== Proteome of wild-type Caenorhabditis elegans adults fed E. coli OP50 [1-365 of 1826] ==

Whole adult wild-type (N2) Caenorhabditis elegans kept on E. coli OP50, the standard non-pathogenic laboratory food, were freeze-dried, homogenized and extracted in buffer for label-free shotgun proteomics. These worms are the uninfected wild-type reference in a study of how the neuronal G protein-coupled receptor NPR-8 shapes the host response to the pathogen Pseudomonas aeruginosa.

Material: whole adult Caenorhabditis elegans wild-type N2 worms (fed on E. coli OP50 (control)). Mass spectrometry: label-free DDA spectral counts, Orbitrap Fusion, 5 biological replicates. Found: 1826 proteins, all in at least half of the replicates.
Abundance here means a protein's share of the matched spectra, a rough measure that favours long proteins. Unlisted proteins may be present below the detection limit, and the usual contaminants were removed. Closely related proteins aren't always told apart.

Elongation factor 2 (eef-2): 1.8%; Elongation factor 1-alpha (eef-1A.1): 1.6%; Vitellogenin-2 (vit-2): 1.5%; Vitellogenin-6 (vit-6): 1.4%; Adenosylhomocysteinase (ahcy-1): 1.3%; Vitellogenin-5 (vit-5): 1.2%; Heat shock protein hsp-1 (hsp-1): 0.98%; Probable arginine kinase F46H5.3 (F46H5.3): 0.77%; Glyceraldehyde-3-phosphate dehydrogenase 2 (gpd-2/gpd-3): 0.71%; Myosin-4 (unc-54): 0.63%; V-type proton ATPase catalytic subunit A (vha-13): 0.61%; Chaperonin homolog Hsp-60, mitochondrial (hsp-60): 0.6%; Tubulin beta chain (tbb-1): 0.59%; Bifunctional glyoxylate cycle protein (icl-1): 0.54%; Heat shock protein 90 (hsp-90): 0.52%; Malate dehydrogenase, mitochondrial (mdh-2): 0.51%; PCK-2, isoform a (pck-2): 0.48%.
Probable elongation factor 1-beta/1-delta 2 (eef-1B.2): 0.46%; Probable enoyl-CoA hydratase, mitochondrial (ech-6): 0.44%; Glutamate dehydrogenase (gdh-1): 0.44%; Actin-3 (act-3): 0.44%; Enolase (enol-1): 0.42%; Large ribosomal subunit protein uL3 (rpl-3): 0.42%; Hydroxyacid-oxoacid transhydrogenase, mitochondrial (hphd-1): 0.41%; Small ribosomal subunit protein RACK1 (rack-1): 0.4%; Tubulin alpha-2 chain (tba-2): 0.4%; Large ribosomal subunit protein eL18 (rpl-18): 0.39%; ACDH-1, isoform a (acdh-1): 0.38%; V-type proton ATPase subunit B 1 (vha-12): 0.38%; transketolase (tkt-1): 0.38%; Probable citrate synthase, mitochondrial (cts-1): 0.37%; SXP/RAL-2 family protein Ani s 5-like cation-binding domain-containing protein (srlf-1): 0.37%; RRM domain-containing protein (rbm-3.2): 0.35%; Heat shock protein hsp-6 (hsp-6): 0.34%.
Peptidyl-prolyl cis-trans isomerase 7 (cyn-7): 0.34%; Isocitrate dehydrogenase (idh-1): 0.34%; Phosphoethanolamine N-methyltransferase 2 (pmt-2): 0.33%; Malate dehydrogenase, cytoplasmic (mdh-1): 0.33%; Protein disulfide-isomerase 2 (pdi-2): 0.33%; Alpha-1,4 glucan phosphorylase (CELE_T22F3.3): 0.33%; Fructose-bisphosphate aldolase 2 (aldo-2): 0.32%; UBA-1, isoform a (uba-1): 0.32%; Probable aconitate hydratase, mitochondrial (aco-2): 0.32%; Serine hydroxymethyltransferase (mel-32): 0.32%; Vitellogenin-3 (vit-3): 0.31%; Fatty acid synthase (fasn-1): 0.31%; Fatty-acid and retinol-binding protein 2 (far-2): 0.3%; C08H9.2, isoform a (C08H9.2): 0.3%; Cytoplasmic aconitate hydratase (aco-1): 0.3%; Glyceraldehyde-3-phosphate dehydrogenase 1 (gpd-1): 0.3%; Heat shock protein 110 (hsp-110): 0.29%.
ALH-1, isoform a (alh-1): 0.28%; Calponin-homology (CH) domain-containing protein (cpn-3): 0.27%; Transitional endoplasmic reticulum ATPase homolog 1 (cdc-48.1): 0.27%; Puromycin-sensitive aminopeptidase (pam-1): 0.27%; Staphylococcal nuclease domain-containing protein 1 (tsn-1): 0.27%; Importin N-terminal domain-containing protein (imb-3): 0.26%; Plant Late Embryo Abundant (LEA) related (lea-1): 0.26%; Probable methylmalonate-semialdehyde/malonate-semialdehyde dehydrogenase [acylating], mitochondrial (alh-8): 0.26%; 2-oxoglutarate dehydrogenase, mitochondrial (ogdh-1): 0.25%; 4-hydroxyphenylpyruvate dioxygenase (hpd-1): 0.25%; Peroxiredoxin prdx-2 (prdx-2): 0.25%; F09F7.4, isoform a (CELE_F09F7.4): 0.25%; Probable clathrin heavy chain 1 (chc-1): 0.25%; Probable 4-aminobutyrate aminotransferase, mitochondrial (gta-1): 0.24%; Acetyl-CoA hydrolase (acer-1): 0.24%; Large ribosomal subunit protein eL8 (rpl-7A): 0.24%; Papilin (mig-6): 0.24%.
Probable S-adenosylmethionine synthase 1 (sams-1): 0.24%; Propionyl-CoA carboxylase alpha chain, mitochondrial (pcca-1): 0.24%; Large ribosomal subunit protein uL4 (rpl-4): 0.24%; Heat shock 70 kDa protein C (hsp-3): 0.22%; Pyruvate kinase (pyk-1): 0.22%; Nuclear anchorage protein 1 (anc-1): 0.21%; Valine--tRNA ligase (glp-4): 0.21%; PCK-1, isoform a (pck-1): 0.21%; Probable phosphoglycerate kinase (pgk-1): 0.21%; Large ribosomal subunit protein eL43 (rpl-37A): 0.21%; 26S proteasome non-ATPase regulatory subunit 2 (rpn-1): 0.21%; Small ribosomal subunit protein eS6 (rps-6): 0.21%; CCT-7, isoform a (cct-7): 0.21%; T-complex protein 1 subunit beta (cct-2): 0.21%; Pyruvate carboxylase 1 (pyc-1): 0.21%; Alcohol dehydrogenase 1 (adh-1): 0.21%; T-complex protein 1 subunit epsilon (cct-5): 0.21%.
peptide-methionine (S)-S-oxide reductase (msra-1): 0.2%; Major sperm protein 10/36/56/76 (msp-10/msp-19/msp-32/…): 0.2%; V-type proton ATPase subunit E (vha-8): 0.2%; Small ribosomal subunit protein eS1 (rps-3A): 0.2%; 14-3-3-like protein 2 (ftt-2): 0.2%; Probable ornithine aminotransferase, mitochondrial (oatr-1): 0.2%; Acetyl-CoA acetyltransferase homolog, mitochondrial (kat-1): 0.2%; Dihydrolipoyl dehydrogenase, mitochondrial (dld-1): 0.2%; Putative aminopeptidase W07G4.4 (lap-2): 0.19%; Protein F37C4.5 (F37C4.5): 0.19%; Glycine--tRNA ligase (gars-1): 0.19%; C32F10.8, isoform a (C32F10.8): 0.19%; Actin (act-5): 0.19%; NPA-1, isoform a (npa-1): 0.19%; Probable elongation factor 1-gamma (eef-1G): 0.19%; Large ribosomal subunit protein uL18 (rpl-5): 0.19%; Peptidase M24 domain-containing protein (CELE_W08E12.7): 0.19%.
Alanine--tRNA ligase, cytoplasmic (aars-2): 0.19%; Eukaryotic initiation factor 4A (inf-1): 0.19%; Nucleosome assembly protein 1-like 1 (nap-1): 0.19%; Probable V-type proton ATPase subunit H 2 (vha-15): 0.18%; ATP synthase subunit beta, mitochondrial (atp-2): 0.18%; Putative aldehyde dehydrogenase family 7 member A1 homolog (alh-9): 0.18%; Acyl-CoA-binding protein homolog 1 (acbp-1): 0.18%; Adenosine kinase (adk-1): 0.18%; T-complex protein 1 subunit delta (cct-4): 0.18%; Small ribosomal subunit protein eS4 (rps-4): 0.18%; Fructose-bisphosphate aldolase 1 (aldo-1): 0.18%; Probable electron transfer flavoprotein subunit alpha, mitochondrial (F27D4.1): 0.17%; Aspartate aminotransferase (got-2.2): 0.17%; Translationally-controlled tumor protein homolog (tct-1): 0.17%; F44E7.4, isoform a (CELE_F44E7.4): 0.17%; Uncharacterized helicase C28H8.3 (C28H8.3): 0.17%; DCT-16, isoform a (dct-16): 0.17%.
PCCB-1, isoform a (pccb-1): 0.17%; Polyadenylate-binding protein (pab-1): 0.17%; Proteasome subunit alpha type-5 (pas-5): 0.17%; 3-ketoacyl-CoA thiolase, mitochondrial (acaa-2): 0.17%; 2,3-bisphosphoglycerate-independent phosphoglycerate mutase (ipgm-1): 0.17%; T-complex protein 1 subunit alpha (cct-1): 0.17%; GDI-1, isoform a (gdi-1): 0.17%; Peptidase M20 dimerisation domain-containing protein (pes-9): 0.17%; Tetratricopeptide SHNi-TPR domain-containing protein (nasp-2): 0.17%; Large ribosomal subunit protein uL6 (rpl-9): 0.16%; Y37E3.17, isoform a (CELE_Y37E3.17): 0.16%; Small ribosomal subunit protein uS3 (rps-3): 0.16%; Cullin-associated NEDD8-dissociated protein 1 (cand-1): 0.16%; Dynein heavy chain, cytoplasmic (dhc-1): 0.16%; Small ribosomal subunit protein uS2 (rps-0): 0.16%; Probable fumarate hydratase, mitochondrial (fum-1): 0.16%; Regulatory A subunit of protein phosphatase 2A (paa-1): 0.16%.
26S proteasome regulatory subunit 8 (rpt-6): 0.16%; Small ribosomal subunit protein uS5 (rps-2): 0.16%; Calreticulin (crt-1): 0.16%; T-complex protein 1 subunit theta (cct-8): 0.16%; Aspartic protease 1 (asp-1): 0.16%; glutamate--tRNA ligase (ears-1): 0.16%; Tropomyosin isoforms a/b/d/f (lev-11): 0.16%; Transcription factor BTF3 homolog (icd-1): 0.16%; Threonine--tRNA ligase, cytoplasmic (tars-1): 0.16%; Ubiquitin carboxyl-terminal hydrolase 14 (usp-14): 0.15%; Calponin-homology (CH) domain-containing protein (fln-1): 0.15%; R12C12.1, isoform a (CELE_R12C12.1): 0.15%; Transitional endoplasmic reticulum ATPase homolog 2 (cdc-48.2): 0.15%; TPR_REGION domain-containing protein (rmd-2): 0.15%; Dihydropyrimidine dehydrogenase [NADP(+)] (dpyd-1): 0.15%; Large ribosomal subunit protein uL10 (rplp-0): 0.15%; RME-1, isoform a (rme-1): 0.15%.
Obg-like ATPase 1 (ola-1): 0.15%; Probable serine--tRNA ligase, cytoplasmic (sars-1): 0.15%; Protein disulfide-isomerase 1 (pdi-1): 0.14%; Large ribosomal subunit protein uL30 (rpl-7): 0.14%; TOG domain-containing protein (gcn-1): 0.14%; NADP-dependent oxidoreductase domain-containing protein (C07D8.6): 0.14%; Probable pyruvate dehydrogenase E1 component subunit alpha, mitochondrial (pdha-1): 0.14%; Probable UDP-N-acetylglucosamine pyrophosphorylase (C36A4.4): 0.14%; K08E3.5, isoform c (CELE_K08E3.5): 0.14%; T-complex protein 1 subunit gamma (cct-3): 0.14%; PARS-1, isoform a (pars-1): 0.14%; ALH-12, isoform a (alh-12): 0.14%; R02D3.1, isoform a (CELE_R02D3.1): 0.14%; phosphoglucomutase (alpha-D-glucose-1,6-bisphosphate-dependent) (pgm-1): 0.13%; Chitin-binding type-2 domain-containing protein (C39D10.7): 0.13%; Triosephosphate isomerase (tpi-1): 0.13%; Transaldolase (CELE_Y24D9A.8): 0.13%.
Fatty acid-binding protein homolog 2 (lbp-2): 0.13%; Acetyl-CoA hydrolase (CELE_ZK1320.9): 0.13%; Eukaryotic translation initiation factor 5A (iff-1): 0.13%; Small ribosomal subunit protein uS7 (rps-5): 0.13%; 6-phosphogluconate dehydrogenase, decarboxylating (T25B9.9): 0.13%; Large ribosomal subunit protein P2 (rplp-2.1): 0.13%; Inorganic pyrophosphatase 1 (pyp-1): 0.13%; Spliceosome RNA helicase DDX39B homolog (hel-1): 0.13%; DUF19 domain-containing protein (CELE_T19B10.2): 0.13%; ATP-dependent 6-phosphofructokinase 1 (pfk-1.1): 0.13%; Acetyl-CoA C-acetyltransferase (CELE_T02G5.7): 0.13%; Stress-induced-phosphoprotein 1 (sti-1): 0.13%; RPS-22, isoform a (rps-22): 0.13%; Probable ATP-citrate synthase (acly-1): 0.12%; Protein disulfide-isomerase (pdi-3): 0.12%; Malic enzyme (men-1): 0.12%; Probable succinyl-CoA:3-ketoacid coenzyme A transferase, mitochondrial (C05C10.3): 0.12%.
D-2-hydroxyglutarate dehydrogenase, mitochondrial (dhgd-1): 0.12%; NADP-dependent oxidoreductase domain-containing protein (exc-15): 0.12%; ATP synthase subunit alpha, mitochondrial (atp-1): 0.12%; Large ribosomal subunit protein uL2 (rpl-8): 0.12%; Probable isocitrate dehydrogenase [NAD] subunit alpha, mitochondrial (idha-1): 0.12%; K07E3.4, isoform a (CELE_K07E3.4): 0.12%; Glucose-6-phosphate isomerase (gpi-1): 0.12%; Small ribosomal subunit protein eS8 (rps-8): 0.12%; Proteasome subunit alpha type-6 (pas-1): 0.12%; Probable V-type proton ATPase subunit F (vha-9): 0.12%; F23C8.5, isoform a (CELE_F23C8.5): 0.12%; Fatty acid-binding protein homolog 6 (lbp-6): 0.12%; Probable elongation factor 1-beta/1-delta 1 (eef-1B.1): 0.12%; Stress-induced protein 1 (sip-1): 0.12%; 26S proteasome non-ATPase regulatory subunit 1 (rpn-2): 0.12%; Vitellogenin-1 (vit-1): 0.12%; GTP-binding nuclear protein ran-1 (ran-1): 0.12%.
W07E11.1, isoform a (CELE_W07E11.1): 0.12%; Probable coatomer subunit gamma (copg-1): 0.12%; Alcohol dehydrogenase class-3 (adh-5): 0.12%; Probable 3-hydroxyacyl-CoA dehydrogenase B0272.3 (B0272.3): 0.11%; Up-regulated in Daf-2 domain-containing protein (pud-2.1): 0.11%; Tubulin beta-2 chain (tbb-2): 0.11%; Succinate--CoA ligase [ADP-forming] subunit beta, mitochondrial (suca-1): 0.11%; ACDH-12, isoform a (acdh-12): 0.11%; POD-2, isoform c (pod-2): 0.11%; Plectin/eS10 N-terminal domain-containing protein (rps-10): 0.11%; Tripeptidyl-peptidase 2 (tpp-2): 0.11%; 10-formyltetrahydrofolate dehydrogenase (alh-3): 0.11%; Lysine--tRNA ligase (kars-1): 0.11%; 26S protease regulatory subunit 6A (rpt-5): 0.11%; Probable arginine--tRNA ligase, cytoplasmic (rars-1): 0.11%; Probable glycerol-3-phosphate dehydrogenase 2 (gpdh-2): 0.11%; Probable methylenetetrahydrofolate reductase (NADPH) (mthf-1): 0.11%.
T-complex protein 1 subunit zeta (cct-6): 0.11%; Glutathione reductase, mitochondrial (gsr-1): 0.11%; Lupus La protein (ssb-1): 0.11%; Protein transport protein Sec24C (sec-24.1): 0.11%; 26S proteasome regulatory subunit 7 (rpt-1): 0.11%; Large ribosomal subunit protein eL6 (rpl-6): 0.11%; Short/branched chain specific acyl-CoA dehydrogenase, mitochondrial (acdh-3): 0.11%; Eukaryotic translation initiation factor 3 subunit B (eif-3.B): 0.11%; Cathepsin B-like cysteine proteinase 6 (cpr-6): 0.11%; 14-3-3-like protein 1 (par-5): 0.11%; Leucine--tRNA ligase (lars-1): 0.11%; VIG-1, isoform a (vig-1): 0.11%; Histidine phosphatase family protein (acp-6): 0.11%; Large ribosomal subunit protein uL16 (rpl-10L): 0.1%; Small ribosomal subunit protein eS12 (rps-12): 0.1%; peptidylprolyl isomerase (fkb-6): 0.1%; Probable methylmalonyl-CoA mutase, mitochondrial (mmcm-1): 0.1%.
Elongation factor Tu homologue (tufm-1): 0.1%; Probable 26S proteasome regulatory subunit 4 (rpt-2): 0.1%; Serine carboxypeptidase ctsa-1.1 (ctsa-1.1): 0.1%; Actin-depolymerizing factor 1, isoforms a/b (F53E2.2): 0.1%; D-3-phosphoglycerate dehydrogenase (phdh-1): 0.1%; CTP synthase (ctps-1): 0.1%; Ig-like domain-containing protein (him-4): 0.1%; Fatty-acid and retinol-binding protein 1 (far-1): 0.1%; FBP-1, isoform a (fbp-1): 0.1%; Y43F4B.5, isoform a (CELE_Y43F4B.5): 0.099%; Proteasome subunit alpha type-1 (pas-6): 0.098%; 63 kDa sperm flagellar membrane protein (CELE_ZC247.1): 0.098%; Large ribosomal subunit protein uL22 (rpl-17): 0.098%; STI1 domain-containing protein (hip-1): 0.098%; Myosin-11 (nmy-2): 0.098%; (3R)-3-hydroxyacyl-CoA dehydrogenase (dhs-25): 0.098%; Small ribosomal subunit protein eS17 (rps-17): 0.097%.
Superoxide dismutase [Cu-Zn] (sod-1): 0.097%; Trifunctional enzyme subunit alpha, mitochondrial (ech-1.2): 0.097%; Protein arginine N-methyltransferase 1 (prmt-1): 0.096%; arginine kinase (CELE_W10C8.5): 0.096%; Small ribosomal subunit protein uS10 (rps-20): 0.096%; HECT-type E3 ubiquitin transferase (eel-1): 0.096%; Small ribosomal subunit protein eS7 (rps-7): 0.096%; Tryptophanyl-tRNA synthetase (Cytosolic) (wars-1): 0.096%; Peptidyl-prolyl cis-trans isomerase 5 (cyn-5): 0.095%; Eukaryotic translation initiation factor 3 subunit C (eif-3.C): 0.095%; Coatomer subunit alpha (copa-1): 0.095%; Peptidyl-prolyl cis-trans isomerase 3 (cyn-3): 0.095%; Isovaleryl-CoA dehydrogenase, mitochondrial (ivd-1): 0.094%; Methylcrotonoyl-CoA carboxylase subunit alpha, mitochondrial (mccc-1): 0.094%; Y37A1B.5, isoform a (CELE_Y37A1B.5): 0.094%; Endoplasmin homolog (enpl-1): 0.093%; Small ribosomal subunit protein uS4 (rps-9): 0.093%.
Large ribosomal subunit protein eL27 (rpl-27): 0.092%; Nuclear Pore complex Protein (npp-9): 0.092%; Protein CDV3 homolog (CELE_F42A10.5): 0.091%; Eukaryotic translation initiation factor 3 subunit A (egl-45): 0.091%; Adenylate kinase isoenzyme 1 (F38B2.4): 0.091%; Phosphoacetylglucosamine mutase (pgm-3): 0.091%; Nucleoside diphosphate kinase (ndk-1): 0.091%; Glutathione S-transferase P (gst-1): 0.091%; Probable 26S proteasome regulatory subunit 10B (rpt-4): 0.09%; Coatomer subunit beta (copb-1): 0.09%; Protein transport protein SEC23 (sec-23): 0.09%; Proteasome subunit alpha type-7 (pas-4): 0.09%; Asparagine--tRNA ligase, cytoplasmic (nars-1): 0.09%; Probable 26S proteasome regulatory subunit 6B (rpt-3): 0.089%; Probable 3-hydroxyisobutyrate dehydrogenase, mitochondrial (B0250.5): 0.089%; Y37E3.10, isoform a (CELE_Y37E3.10): 0.089%; Argonaute protein wago-1 (wago-1): 0.089%.
Acidic leucine-rich nuclear phosphoprotein 32-related protein 2 (T19H12.2): 0.089%; Succinate--CoA ligase [ADP/GDP-forming] subunit alpha, mitochondrial (sucl-1): 0.089%; Guanyl-specific ribonuclease pgl-1 (pgl-1): 0.089%; ATP-dependent RNA helicase glh-1 (glh-1): 0.088%; Methionine aminopeptidase 2 (map-2): 0.088%; Probable coatomer subunit beta' (copb-2): 0.087%; Isobutyryl-CoA dehydrogenase, mitochondrial (acdh-9): 0.087%; Large ribosomal subunit protein uL1 (rpl-10a): 0.087%; Large ribosomal subunit protein uL5A (rpl-11.1): 0.086%; Large ribosomal subunit protein eL22 (rpl-22): 0.086%; Probable glutamine--tRNA ligase (qars-1): 0.086%; MIF4G domain-containing protein (ifg-1): 0.086%; Moesin/ezrin/radixin homolog 1 (erm-1): 0.085%; Nascent polypeptide-associated complex subunit alpha (icd-2): 0.085%; Tyrosine--tRNA ligase (yrs-2): 0.085%; K12C11.1, isoform a (CELE_K12C11.1): 0.085%; Fatty acid-binding protein homolog 9 (lbp-9): 0.084%.
2-oxoisovalerate dehydrogenase subunit alpha, mitochondrial (bckd-1A): 0.084%; Methionine synthase reductase (mtrr-1): 0.084%; B0334.3, isoform a (B0334.3): 0.084%; Adenylate kinase (let-754): 0.084%; Aminomethyltransferase (gcst-1): 0.084%; Phenylalanine--tRNA ligase beta subunit (fars-3): 0.083%; Probable methylcrotonoyl-CoA carboxylase beta chain, mitochondrial (mccc-2): 0.083%; Ig-like domain-containing protein (zig-12): 0.083%; Small ribosomal subunit protein uS11 (rps-14): 0.083%; ATP-dependent RNA helicase cgh-1 (cgh-1): 0.083%; Small ribosomal subunit protein eS19 (rps-19): 0.083%; HRP-2, isoform a (hrp-2): 0.083%; Uncharacterized protein C05D11.1 (C05D11.1): 0.083%; Aspartate--tRNA ligase, cytoplasmic (dars-1): 0.082%; Putative deoxyribose-phosphate aldolase (F09E5.3): 0.082%; ABC transporter, class E (abce-1): 0.082%; Malate dehydrogenase (CELE_VF13D12L.3): 0.082%.
Myosin-11 (nmy-1): 0.081%; 26S proteasome non-ATPase regulatory subunit 6 (rpn-7): 0.081%; Aspartate aminotransferase, cytoplasmic (got-1.2): 0.081%; Kinesin heavy chain (unc-116): 0.081%; Ribonucleoside-diphosphate reductase large subunit (rnr-1): 0.08%; Peptidase M20 dimerisation domain-containing protein (CELE_Y71H2AM.11): 0.08%; Probable medium-chain specific acyl-CoA dehydrogenase 10, mitochondrial (acdh-10): 0.08%; Isocitrate dehydrogenase (idh-2): 0.08%; Large ribosomal subunit protein eL20 (rpl-18A): 0.08%; Probable arginine kinase ZC434.8 (ZC434.8): 0.08%; Branched-chain-amino-acid aminotransferase, cytosolic (bcat-1): 0.08%; DNA replication licensing factor mcm-4 (mcm-4): 0.079%; Chondroitin proteoglycan-2 (cpg-2): 0.079%; Proteasome subunit alpha type-4 (pas-3): 0.079%; DUF19 domain-containing protein (CELE_F55B11.2): 0.078%; 10 kDa heat shock protein, mitochondrial (CELE_Y22D7AL.10): 0.078%; CSD domain-containing protein (cey-2): 0.078%.
Probable peroxiredoxin prdx-3 (prdx-3): 0.078%; Y48G8AL.5, isoform a (CELE_Y48G8AL.5): 0.078%; Probable V-type proton ATPase subunit G (vha-10): 0.078%; Hypoxanthine phosphoribosyltransferase (hprt-1): 0.078%; L-lactate dehydrogenase (ldh-1): 0.078%; 26S proteasome non-ATPase regulatory subunit 13 (rpn-9): 0.078%; DNA helicase (mcm-3): 0.078%; Proliferating cell nuclear antigen (pcn-1): 0.078%; DPT-1, isoform b (dpt-1): 0.077%; Large ribosomal subunit protein eL33 (rpl-35A): 0.077%; Nop domain-containing protein (nol-58): 0.077%; Small ribosomal subunit protein eS21 (rps-21): 0.077%; 26S proteasome non-ATPase regulatory subunit 3 (rpn-3): 0.077%; Cathepsin L-like (cpl-1): 0.077%; Ubiquitin carboxyl-terminal hydrolase (usp-5): 0.076%; C06G3.5, isoform a (C06G3.5): 0.076%; Isoleucine--tRNA ligase, cytoplasmic (iars-1): 0.076%.
Y39G8B.1, isoform a (CELE_Y39G8B.1): 0.075%; Glutamine synthetase (gln-3): 0.075%; protein-synthesizing GTPase (eif-2gamma): 0.075%; NADP-dependent oxidoreductase domain-containing protein (CELE_F53F1.2): 0.075%; Eukaryotic translation initiation factor 3 subunit L (eif-3.L): 0.075%; Methionine--tRNA ligase, cytoplasmic (mars-1): 0.075%; Dihydrolipoyllysine-residue acetyltransferase component of pyruvate dehydrogenase complex, mitochondrial (dlat-1): 0.075%; T25F10.6, isoform a (clik-1): 0.074%.

The top of the list mixes translation elongation factors, chaperones and glycolytic and mitochondrial enzymes with the yolk proteins VIT-2, VIT-5 and VIT-6, which gravid hermaphrodites make in large amounts in the intestine. Body-wall myosin UNC-54 and arginine kinase reflect the muscle in whole worms.